Title: PE O-18:0_22:4

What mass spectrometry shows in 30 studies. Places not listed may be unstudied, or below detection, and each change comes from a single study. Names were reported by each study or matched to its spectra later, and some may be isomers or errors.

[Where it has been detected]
- liver (Mus musculus)  5 studies
- MIA PaCa-2 cells (Homo sapiens)  2 studies
- bone marrow-derived macrophages (Mus musculus)  2 studies
- basal ganglia (Mus musculus)  2 studies
- cerebellum (Mus musculus)  2 studies
- cerebral cortex (Mus musculus)  2 studies
- hippocampus (Mus musculus)  2 studies
- hypothalamus (Mus musculus)  2 studies
- medulla (Mus musculus)  2 studies
- midbrain (Mus musculus)  2 studies
- olfactory bulb (Mus musculus)  2 studies
- pons (Mus musculus)  2 studies
- thalamus (Mus musculus)  2 studies
- skeletal muscle (Danio rerio)  1 study
- blood plasma (Homo sapiens)  1 study
- subcutaneous adipose tissue (Homo sapiens)  1 study
- visceral adipose tissue (Homo sapiens)  1 study
- U2OS cells (Homo sapiens)  1 study
- MCF-7 cells (Homo sapiens)  1 study
- T-47D cells (Homo sapiens)  1 study
- A549 cells (Homo sapiens)  1 study
- PANC-1 cells (Homo sapiens)  1 study
- RCC4 cells (Homo sapiens)  1 study
- dorsolateral prefrontal cortex (Homo sapiens)  1 study
- adrenal gland (Mus musculus)  1 study
- small intestine (Mus musculus)  1 study
- retina (Mus musculus)  1 study
- lung airways (Mus musculus)  1 study
- lung (Mus musculus)  1 study
- lung (Mus musculus with Mycobacterium tuberculosis)  1 study
- blood serum (Mus musculus)  1 study
- liver tumor (Mus musculus)  1 study
- CD8+ T cells (Mus musculus)  1 study
- brain (Mus musculus)  1 study
- spleen (Myotis lucifugus)  1 study
- spleen (Myotis lucifugus with Pseudogymnoascus destructans)  1 study
- white adipose tissue (Myotis lucifugus)  1 study
- blood serum (Rattus norvegicus)  1 study
- blood plasma (Rattus norvegicus)  1 study
- heart (Rattus norvegicus)  1 study
- kidney (Rattus norvegicus)  1 study
- lung (Rattus norvegicus)  1 study
- white adipose tissue (Rattus norvegicus)  1 study

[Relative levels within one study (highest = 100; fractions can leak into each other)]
- Mus musculus: hypothalamus 100, midbrain 53, basal ganglia 45, cerebral cortex 37, down to cerebellum 16

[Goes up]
- TLR3 ligand (48 h) vs untreated — bone marrow-derived macrophages from male C57BL/6J mice — 2.2× (n=4)
- TLR3 ligand (48 h) vs no ligand, both preloaded with acetylated LDL — bone marrow-derived macrophages from male C57BL/6J mice — 1.7× (n=4)
- TLR3 ligand (24 h) vs untreated — bone marrow-derived macrophages differentiated in culture from C57BL/6J mice — 2× (n=4)
- TLR4 ligand (24 h) vs untreated — bone marrow-derived macrophages differentiated in culture from C57BL/6J mice — 2.1× (n=4)
- TLR3 ligand (48 h) vs untreated — bone marrow-derived macrophages differentiated in culture from C57BL/6J mice — 2.1× (n=4)
- TLR4 ligand (48 h) vs untreated — bone marrow-derived macrophages differentiated in culture from C57BL/6J mice — 1.6× (n=4)
- TLR3 ligand (48 h) vs untreated, wild type — bone marrow-derived macrophages from C57BL/6J mice — 2× (n=3)
- TLR4 ligand (48 h) vs untreated, wild type — bone marrow-derived macrophages from C57BL/6J mice — 1.6× (n=4)
- TLR3 ligand (48 h) vs untreated, TRIF knockout — bone marrow-derived macrophages from C57BL/6J mice — 1.6× (n=4)
- TLR3 ligand (48 h) vs untreated — bone marrow-derived macrophages from C57BL/6J mice — 1.7× (n=4)
- interferon-beta vs untreated — bone marrow-derived macrophages from C57BL/6J mice, wild-type — 1.6× (n=4)
- interferon-gamma vs untreated — bone marrow-derived macrophages from C57BL/6J mice, wild-type — 1.7× (n=4)
- TLR3 ligand vs untreated — bone marrow-derived macrophages from C57BL/6J mice, wild-type — 2.2× (n=4)
- TLR4 ligand plus interferon-gamma vs untreated — bone marrow-derived macrophages from C57BL/6J mice, wild-type — 2.5× (n=4)
- phosphoethanolamine (1 day) vs control medium — activated OT-I CD8+ T cells from mice expanded in culture — 2.1× (n=5)
- phosphoethanolamine (3 days) vs control medium — activated OT-I CD8+ T cells from mice expanded in culture — 1.5× (n=5)
- phosphoethanolamine (5 days) vs control medium — activated OT-I CD8+ T cells from mice expanded in culture — 2.4× (n=5)
- 12 weeks after Mycobacterium tuberculosis infection vs uninfected — lung of adult female BALB/c mice — 1.6× (n=5)
- gemcitabine-resistant vs control — human MiaPaCa2 pancreatic cancer cells — 3.1× (n=3)
- giredestrant (1 nM, 7 days) vs DMSO — human T-47D breast cancer cells — 1.5× (n=4)
- palbociclib (200 nM, 7 days) vs DMSO — human T-47D breast cancer cells — 2.2× (n=4)
- giredestrant plus palbociclib (7 days) vs DMSO — human T-47D breast cancer cells — 1.7× (n=4)
- dimerizer (24 h) vs untreated — human U2OS osteosarcoma cells expressing Dmr-PERK — 2.5× (n=3)

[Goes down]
- Fads2 knockout vs wild type — adrenal gland of 8-10 week old male C57BL/6J mice — 6.8× (n=3)
- lauric acid-rich diet vs normal chow, both with vehicle — plasma of female mice with experimental autoimmune encephalomyelitis — 3.9× (n=9)
- TLR4 ligand (48 h) vs no ligand, both preloaded with acetylated LDL — bone marrow-derived macrophages from male C57BL/6J mice — 1.6× (n=4)
- TLR4 ligand vs untreated, in IFNAR knockout cells — bone marrow-derived macrophages from C57BL/6J mice, IFNAR knockout — 1.8× (n=4)
- LPS plus IFNγ vs untreated — bone marrow-derived macrophages from mice — 1.5× (n=4)
- Fads2 knockout vs wild type — small intestine of 8-10 week old male C57BL/6J mice — 7.3× (n=3)

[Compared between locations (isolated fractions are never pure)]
- cerebellum vs cerebral cortex, both 16 weeks old — Mus musculus — 3.9× lower (n=16)
- cerebellum vs cerebral cortex — brain regions of 92-week-old wild-type C57BL/6N mice — 2.3× lower (n=16)
- olfactory bulb vs cerebral cortex — brain regions of 92-week-old wild-type C57BL/6N mice — 1.5× lower (n=15)